# Zymomonas mobilis ZMO0606, Flagellar protein FlgJ N-terminal domain-containing protein

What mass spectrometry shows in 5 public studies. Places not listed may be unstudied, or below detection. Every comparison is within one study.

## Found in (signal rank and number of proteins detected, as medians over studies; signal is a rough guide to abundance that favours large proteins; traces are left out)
  cultured cells — #1100 of 1600 (3 studies, 680 to 1100)

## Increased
  sucrose-adapted growth vs glucose growth [extracellular fraction (culture supernatant) of Zymomonas mobilis ZM4 expressing Caulobacter crescentus glycosyl hydrolase GH3]: 2× (n=3)
  minimal vs rich medium, anaerobic, growth phase [Zymomonas mobilis ZM4 cells grown in minimal medium with glucose vs Zymomonas mobilis ZM4 cells grown in rich medium with glucose]: 1.9× (n=3)
  0.3 M ethanol vs untreated minimal medium [Zymomonas mobilis ZM4 cultures grown anaerobically]: 1.5× (n=3)

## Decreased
  cellobiose-adapted growth vs glucose growth [extracellular fraction (culture supernatant) of Zymomonas mobilis ZM4 expressing Caulobacter crescentus glycosyl hydrolase GH3]: 1.8× (n=3)
  ammonium-limited shift to N2 fixation (1 h) vs ammonium-replete control at 1 h [anaerobic minimal-medium cultures of Zymomonas mobilis ZM4 grown on glucose]: 3× (n=2)
  ammonium-limited shift to N2 fixation (2 h) vs ammonium-replete control at 2 h [anaerobic minimal-medium cultures of Zymomonas mobilis ZM4 grown on glucose]: 1.9× (n=2)
  100% hydrolysate vs minimal medium [Zymomonas mobilis ZM4 cultures grown anaerobically]: 1.6× (n=3)
  0.15 M isobutanol vs untreated minimal medium [Zymomonas mobilis ZM4 cultures grown anaerobically]: 2× (n=4)